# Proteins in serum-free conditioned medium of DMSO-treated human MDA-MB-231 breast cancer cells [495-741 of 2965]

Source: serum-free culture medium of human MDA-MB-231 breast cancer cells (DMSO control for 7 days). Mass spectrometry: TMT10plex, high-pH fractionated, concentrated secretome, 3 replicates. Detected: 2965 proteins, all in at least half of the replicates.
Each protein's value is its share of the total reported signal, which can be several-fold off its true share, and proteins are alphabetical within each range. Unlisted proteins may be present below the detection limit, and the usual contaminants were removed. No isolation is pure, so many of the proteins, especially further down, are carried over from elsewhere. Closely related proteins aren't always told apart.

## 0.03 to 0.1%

| gene name | protein name | usual location |
| --- | --- | --- |
| ACOT7 | Cytosolic acyl coenzyme A thioester hydrolase | cytoplasm and cytosol |
| ACP1 | Low molecular weight phosphotyrosine protein phosphatase | cytoplasm |
| ADAM9 | Disintegrin and metalloproteinase domain-containing protein 9 | cell membrane and secreted |
| ADAMTSL1 | ADAMTS-like protein 1 | secreted and extracellular space |
| ADI1 | Acireductone dioxygenase | cytoplasm and nucleus |
| ADM | Pro-adrenomedullin | secreted |
| ADSL | Adenylosuccinate lyase |  |
| AGA | N(4)-(beta-N-acetylglucosaminyl)-L-asparaginase | lysosome |
| AIMP1 | Aminoacyl tRNA synthase complex-interacting multifunctional protein 1 | nucleus and cytoplasm |
| AIP | AH receptor-interacting protein | cytoplasm |
| AKR1A1 | Aldo-keto reductase family 1 member A1 | cytoplasm and cytosol |
| AMY1A | Alpha-amylase 1A | secreted |
| ANXA3 | Annexin A3 |  |
| ANXA6 | Annexin A6 | cytoplasm and melanosome |
| AP2A1 | AP-2 complex subunit alpha-1 | cell membrane and membrane |
| AP2M1 | AP-2 complex subunit mu | cell membrane and membrane |
| APEX1 | DNA repair nuclease/redox regulator APEX1 | nucleus and nucleolus |
| APOE | Apolipoprotein E | secreted and extracellular space |
| ARHGDIB | Rho GDP-dissociation inhibitor 2 | cytoplasm and cytosol |
| ARMT1 | Damage-control phosphatase ARMT1 |  |
| ARPC1A | Actin-related protein 2/3 complex subunit 1A | cytoplasm and cytoskeleton |
| ARPC1B | Actin-related protein 2/3 complex subunit 1B | cytoplasm and cytoskeleton |
| ARPC2 | Actin-related protein 2/3 complex subunit 2 | cytoplasm and cytoskeleton |
| ARPC4 | Actin-related protein 2/3 complex subunit 4 | cytoplasm and cytoskeleton |
| ARPC5 | Actin-related protein 2/3 complex subunit 5 | cytoplasm and cytoskeleton |
| ASAH1 | Acid ceramidase | lysosome and secreted |
| ASNS | Asparagine synthetase [glutamine-hydrolyzing] |  |
| ATP1A1 | Sodium/potassium-transporting ATPase subunit alpha-1 | cell membrane and basolateral cell membrane |
| ATP6V1A | V-type proton ATPase catalytic subunit A | cytoplasm and cytosol |
| BAG3 | BAG family molecular chaperone regulator 3 | nucleus and cytoplasm |
| BANF1 | Barrier-to-autointegration factor | nucleus and chromosome |
| BMP1 | Bone morphogenetic protein 1 | Golgi and secreted |
| BPNT1 | 3'(2'),5'-bisphosphate nucleotidase 1 |  |
| BUB3 | Mitotic checkpoint protein BUB3 | nucleus and chromosome |
| CAB39 | Calcium-binding protein 39 | cytoplasm |
| CALM3 | Calmodulin-3 | cytoplasm and cytoskeleton |
| CANX | Calnexin | endoplasmic reticulum and mitochondrion |
| CAPG | Macrophage-capping protein | nucleus and cytoplasm |
| CAPRIN1 | Caprin-1 | cytoplasm and cytoplasmic ribonucleoprotein granule |
| CBR1 | Carbonyl reductase [NADPH] 1 | cytoplasm |
| CCBE1 | Collagen and calcium-binding EGF domain-containing protein 1 | secreted |
| CDC37 | Hsp90 co-chaperone Cdc37 | cytoplasm |
| CDK1 | Cyclin-dependent kinase 1 | nucleus and cytoplasm |
| CDV3 | Protein CDV3 homolog | cytoplasm |
| CEMIP | Cell migration-inducing and hyaluronan-binding protein | nucleus and cytoplasm |
| CFB | Complement factor B | secreted and cell surface |
| CFL2 | Cofilin-2 | nucleus and cytoplasm |
| CHID1 | Chitinase domain-containing protein 1 | secreted and lysosome |
| CHRDL1 | Chordin-like protein 1 | secreted |
| CHST11 | Carbohydrate sulfotransferase 11 | Golgi |
| CHST14 | Carbohydrate sulfotransferase 14 | Golgi |
| CKAP5 | Cytoskeleton-associated protein 5 | cytoplasm and cytoskeleton |
| CKB | Creatine kinase B-type | cytoplasm and cytosol |
| CLSTN3 | Calsyntenin-3 | postsynaptic cell membrane and endoplasmic reticulum |
| CLTB | Clathrin light chain B | cytoplasmic vesicle membrane and membrane |
| CMPK1 | UMP-CMP kinase | nucleus and cytoplasm |
| COL3A1 | Collagen alpha-1(III) chain | secreted and extracellular space |
| COL8A1 | Collagen alpha-1(VIII) chain | secreted and extracellular space |
| CORO1B | Coronin-1B | cytoplasm and cytoskeleton |
| COTL1 | Coactosin-like protein | cytoplasm and cytoskeleton |
| CPD | Carboxypeptidase D | cell membrane |
| CRK | Adapter molecule crk | cytoplasm and cell membrane |
| CRTAP | Cartilage-associated protein | secreted and extracellular space |
| CTSF | Cathepsin F | lysosome |
| CTSL | Procathepsin L | lysosome and apical cell membrane |
| CUL4B | Cullin-4B | cytoplasm and nucleus |
| CYRIB | CYFIP-related Rac1 interactor B | membrane and mitochondrion |
| CZIB | CXXC motif containing zinc binding protein |  |
| DDAH1 | N(G),N(G)-dimethylarginine dimethylaminohydrolase 1 |  |
| DIAPH1 | Protein diaphanous homolog 1 | cell membrane and cell projection |
| DNAJB1 | DnaJ homolog subfamily B member 1 | cytoplasm and nucleus |
| DNAJC9 | DnaJ homolog subfamily C member 9 | nucleus and cytoplasm |
| DNASE2 | Deoxyribonuclease-2-alpha | lysosome |
| DNM2 | Dynamin-2 | cytoplasm and cytoskeleton |
| DPP9 | Dipeptidyl peptidase 9 | cytoplasm and cytosol |
| DSG2 | Desmoglein-2 | cell membrane and cell junction |
| ECPAS | Proteasome adapter and scaffold protein ECM29 | endoplasmic reticulum and endosome |
| EEF1D | Elongation factor 1-delta | nucleus |
| EGFR | Epidermal growth factor receptor | cell membrane and endoplasmic reticulum |
| EHD1 | EH domain-containing protein 1 | recycling endosome membrane and early endosome membrane |
| EIF2A | Eukaryotic translation initiation factor 2A |  |
| EIF2B1 | Translation initiation factor eIF2B subunit alpha | cytoplasm and cytosol |
| EIF3G | Eukaryotic translation initiation factor 3 subunit G | cytoplasm and nucleus |
| EIF3L | Eukaryotic translation initiation factor 3 subunit L | cytoplasm |
| EIF4B | Eukaryotic translation initiation factor 4B |  |
| EIF6 | Eukaryotic translation initiation factor 6 | cytoplasm and nucleus |
| ENO2 | Gamma-enolase | cytoplasm and cell membrane |
| EPB41L2 | Band 4.1-like protein 2 | cytoplasm and cytoskeleton |
| EPHA2 | Ephrin type-A receptor 2 | cell membrane and cell projection |
| EPS15L1 | Epidermal growth factor receptor substrate 15-like 1 | cell membrane and nucleus |
| ESD | S-formylglutathione hydrolase | cytoplasm and cytoplasmic vesicle |
| FABP5 | Fatty acid-binding protein 5 | cytoplasm and nucleus |
| FDPS | Farnesyl pyrophosphate synthase | cytoplasm |
| FERMT2 | Fermitin family homolog 2 | cytoplasm and cell cortex |
| FLII | Protein flightless-1 homolog | nucleus and cytoplasm |
| GGCT | Gamma-glutamylcyclotransferase |  |
| GLA | Alpha-galactosidase A | lysosome |
| GLUD1 | Glutamate dehydrogenase 1, mitochondrial | mitochondrion and endoplasmic reticulum |
| GMDS | GDP-mannose 4,6 dehydratase |  |
| GMPR2 | GMP reductase 2 |  |
| GNS | N-acetylglucosamine-6-sulfatase | lysosome |
| GPC1 | Glypican-1 | cell membrane and endosome |
| GRB2 | Growth factor receptor-bound protein 2 | nucleus and cytoplasm |
| GUSB | Beta-glucuronidase | lysosome |
| H4C1 | Histone H4 | nucleus and chromosome |
| HLA-A | HLA class I histocompatibility antigen, A alpha chain | cell membrane and endoplasmic reticulum |
| HMGCS1 | Hydroxymethylglutaryl-CoA synthase, cytoplasmic | cytoplasm |
| HNRNPA1 | Heterogeneous nuclear ribonucleoprotein A1 | nucleus and cytoplasm |
| HNRNPAB | Heterogeneous nuclear ribonucleoprotein A/B | nucleus and cytoplasm |
| HNRNPU | Heterogeneous nuclear ribonucleoprotein U | nucleus and chromosome |
| HPCAL1 | Hippocalcin-like protein 1 | membrane |
| HSPE1 | 10 kDa heat shock protein, mitochondrial | mitochondrion |
| IGFBP3 | Insulin-like growth factor-binding protein 3 | secreted and nucleus |
| IL1RAP | Interleukin-1 receptor accessory protein | cell membrane and secreted |
| ILF2 | Interleukin enhancer-binding factor 2 | nucleus and nucleolus |
| IPO7 | Importin-7 | cytoplasm and nucleus |
| ITM2B | Integral membrane protein 2B | Golgi and cell membrane |
| KCTD12 | BTB/POZ domain-containing protein KCTD12 | presynaptic cell membrane and postsynaptic cell membrane |
| KPNA2 | Importin subunit alpha-1 | cytoplasm and nucleus |
| KRT19 | Keratin, type I cytoskeletal 19 |  |
| KRT7 | Keratin, type II cytoskeletal 7 | cytoplasm |
| LGMN | Legumain | lysosome |
| LIMA1 | LIM domain and actin-binding protein 1 | cytoplasm and cell junction |
| LMNB2 | Lamin-B2 | nucleus |
| LSR | Lipolysis-stimulated lipoprotein receptor | cell membrane and cell junction |
| LUM | Lumican | secreted and extracellular space |
| MAGOH | Protein mago nashi homolog | nucleus and cytoplasm |
| MAN2B2 | Epididymis-specific alpha-mannosidase | secreted |
| MAT2B | Methionine adenosyltransferase 2 subunit beta |  |
| MATN2 | Matrilin-2 | secreted |
| MCAM | Cell surface glycoprotein MUC18 | membrane |
| ME1 | NADP-dependent malic enzyme | cytoplasm |
| MGAT2 | Alpha-1,6-mannosyl-glycoprotein 2-beta-N-acetylglucosaminyltransferase | Golgi |
| MST1 | Hepatocyte growth factor-like protein | secreted |
| MTPN | Myotrophin | cytoplasm and nucleus |
| MYL6 | Myosin light polypeptide 6 |  |
| NAA25 | N-alpha-acetyltransferase 25, NatB auxiliary subunit | cytoplasm |
| NANS | N-acetylneuraminate-9-phosphate synthase |  |
| NAP1L1 | Nucleosome assembly protein 1-like 1 | nucleus and melanosome |
| NCAM2 | Neural cell adhesion molecule 2 | cell membrane |
| NECTIN2 | Nectin-2 | cell membrane |
| NEDD8 | Ubiquitin-like protein NEDD8 | nucleus |
| NHLRC2 | NHL repeat-containing protein 2 | cytoplasm and cytosol |
| NIT2 | Omega-amidase NIT2 | cytoplasm |
| NME1 | Nucleoside diphosphate kinase A | cytoplasm and nucleus |
| NMT1 | Glycylpeptide N-tetradecanoyltransferase 1 | cytoplasm and cytosol |
| NOTCH2 | Neurogenic locus notch homolog protein 2 | cell membrane and nucleus |
| NPLOC4 | Nuclear protein localization protein 4 homolog | cytoplasm and cytosol |
| NSF | Vesicle-fusing ATPase | cytoplasm |
| NUCB2 | Nucleobindin-2 | Golgi and membrane |
| NUDCD1 | NudC domain-containing protein 1 | cytoplasm and nucleus |
| OXSR1 | Serine/threonine-protein kinase OSR1 | cytoplasm |
| P3H1 | Prolyl 3-hydroxylase 1 | endoplasmic reticulum and secreted |
| PABPC4 | Polyadenylate-binding protein 4 | cytoplasm |
| PBDC1 | Protein PBDC1 |  |
| PCBP1 | Poly(rC)-binding protein 1 | nucleus and cytoplasm |
| PDIA6 | Protein disulfide-isomerase A6 | endoplasmic reticulum and cell membrane |
| PEPD | Xaa-Pro dipeptidase |  |
| PFDN2 | Prefoldin subunit 2 | nucleus and cytoplasm |
| PGLS | 6-phosphogluconolactonase | cytoplasm |
| PGM3 | Phosphoacetylglucosamine mutase |  |
| PHGDH | D-3-phosphoglycerate dehydrogenase |  |
| PLAUR | Urokinase plasminogen activator surface receptor | cell membrane and cell projection |
| PLCB3 | 1-phosphatidylinositol 4,5-bisphosphate phosphodiesterase beta-3 | cytoplasm and membrane |
| PLIN3 | Perilipin-3 | lipid droplet and endosome membrane |
| PLXNB2 | Plexin-B2 | cell membrane |
| PPP2R2A | Serine/threonine-protein phosphatase 2A 55 kDa regulatory subunit B alpha isoform |  |
| PPP5C | Serine/threonine-protein phosphatase 5 | nucleus and cytoplasm |
| PRCP | Lysosomal Pro-X carboxypeptidase | lysosome |
| PRDX2 | Peroxiredoxin-2 | cytoplasm |
| PRDX3 | Thioredoxin-dependent peroxide reductase, mitochondrial | mitochondrion and cytoplasm |
| PRMT1 | Protein arginine N-methyltransferase 1 | nucleus and nucleoplasm |
| PROCR | Endothelial protein C receptor | membrane |
| PSMA2 | Proteasome subunit alpha type-2 | cytoplasm and nucleus |
| PSMA4 | Proteasome subunit alpha type-4 | cytoplasm and nucleus |
| PSMA5 | Proteasome subunit alpha type-5 | cytoplasm and nucleus |
| PSMB2 | Proteasome subunit beta type-2 | cytoplasm and nucleus |
| PSMB3 | Proteasome subunit beta type-3 | cytoplasm and nucleus |
| PSMB5 | Proteasome subunit beta type-5 | cytoplasm and nucleus |
| PSMD14 | 26S proteasome non-ATPase regulatory subunit 14 |  |
| PSMD4 | 26S proteasome non-ATPase regulatory subunit 4 |  |
| PSME2 | Proteasome activator complex subunit 2 |  |
| PSME3 | Proteasome activator complex subunit 3 | nucleus and cytoplasm |
| PTBP1 | Polypyrimidine tract-binding protein 1 | nucleus |
| PTER | N-acetyltaurine hydrolase | cytoplasm and cytosol |
| PTGES3 | Prostaglandin E synthase 3 | cytoplasm |
| PTPRM | Receptor-type tyrosine-protein phosphatase mu | cell membrane |
| RAB7A | Ras-related protein Rab-7a | cytoplasmic vesicle and phagosome membrane |
| RAD23B | UV excision repair protein RAD23 homolog B | nucleus and cytoplasm |
| REXO2 | Oligoribonuclease, mitochondrial | mitochondrion and cytoplasm |
| RPL13 | Large ribosomal subunit protein eL13 | cytoplasm |
| RPL14 | Large ribosomal subunit protein eL14 | cytoplasm |
| RPL24 | Large ribosomal subunit protein eL24 | cytoplasm |
| RPL26 | Large ribosomal subunit protein uL24 | cytoplasm |
| RPL5 | Large ribosomal subunit protein uL18 | cytoplasm and nucleus |
| RPL7A | Large ribosomal subunit protein eL8 | cytoplasm |
| RPL8 | Large ribosomal subunit protein uL2 | cytoplasm |
| RPLP0 | Large ribosomal subunit protein uL10 | nucleus and cytoplasm |
| RPLP2 | Large ribosomal subunit protein P2 |  |
| RPS11 | Small ribosomal subunit protein uS17 | cytoplasm and nucleus |
| RPS15A | Small ribosomal subunit protein uS8 | cytoplasm and nucleus |
| RPS4X | Small ribosomal subunit protein eS4, X isoform | cytoplasm and nucleus |
| RUVBL1 | RuvB-like 1 | nucleus and nucleoplasm |
| SAFB | Scaffold attachment factor B1 | nucleus |
| SEC23A | Protein transport protein Sec23A | cytoplasmic vesicle and copii-coated vesicle membrane |
| SEC24C | Protein transport protein Sec24C | cytoplasmic vesicle and copii-coated vesicle membrane |
| SEC31A | Protein transport protein Sec31A | cytoplasm and cytoplasmic vesicle |
| SEMA3A | Semaphorin-3A | secreted |
| SEPTIN2 | Septin-2 | cytoplasm and cytoskeleton |
| SEPTIN9 | Septin-9 | cytoplasm and cytoskeleton |
| SERBP1 | SERPINE1 mRNA-binding protein 1 | cytoplasm and nucleus |
| SERPINB6 | Serpin B6 | cytoplasm |
| SERPINH1 | Serpin H1 | endoplasmic reticulum |
| SKP1 | S-phase kinase-associated protein 1 |  |
| SLC39A10 | Zinc transporter ZIP10 | cell membrane and apical cell membrane |
| SLIT2 | Slit homolog 2 protein | secreted |
| SLK | STE20-like serine/threonine-protein kinase | cytoplasm |
| SMS | Spermine synthase |  |
| SORD | Sorbitol dehydrogenase | mitochondrion and cell projection |
| SPAG9 | C-Jun-amino-terminal kinase-interacting protein 4 | cytoplasm and perinuclear region |
| STC1 | Stanniocalcin-1 | secreted |
| SUGT1 | Protein SGT1 homolog | cytoplasm and nucleus |
| SWAP70 | Switch-associated protein 70 | cytoplasm and cell membrane |
| TBCB | Tubulin-folding cofactor B | cytoplasm and cytoskeleton |
| TBCD | Tubulin-specific chaperone D | cell junction and tight junction |
| TGFB1 | Transforming growth factor beta-1 proprotein | secreted and extracellular space |
| TIMP3 | Metalloproteinase inhibitor 3 | secreted and extracellular space |
| TNPO1 | Transportin-1 | cytoplasm and nucleus |
| TOR1B | Torsin-1B | endoplasmic reticulum and nucleus |
| TPM3 | Tropomyosin alpha-3 chain | cytoplasm and cytoskeleton |
| TPR | Nucleoprotein TPR | nucleus and nuclear pore complex |
| TRIM25 | E3 ubiquitin/ISG15 ligase TRIM25 | cytoplasm and stress granule |
| TSN | Translin | cytoplasm and nucleus |
| TUBB | Tubulin beta chain | cytoplasm and cytoskeleton |
| TXNL1 | Thioredoxin-like protein 1 | cytoplasm and nucleus |
| UBA2 | SUMO-activating enzyme subunit 2 | cytoplasm and nucleus |
| UBA3 | NEDD8-activating enzyme E1 catalytic subunit |  |
| UBA6 | Ubiquitin-like modifier-activating enzyme 6 |  |
| UBE2M | NEDD8-conjugating enzyme Ubc12 |  |
| UGDH | UDP-glucose 6-dehydrogenase |  |
| UNC45A | Protein unc-45 homolog A | cytoplasm and perinuclear region |
| USO1 | General vesicular transport factor p115 | cytoplasm and cytosol |
| UTRN | Utrophin | postsynaptic cell membrane and cytoplasm |
| VASP | Vasodilator-stimulated phosphoprotein | cytoplasm and cytoskeleton |
| VPS26A | Vacuolar protein sorting-associated protein 26A | cytoplasm and endosome membrane |
| XPO7 | Exportin-7 | cytoplasm and nucleus |
| YWHAG | 14-3-3 protein gamma | cytoplasm and cytosol |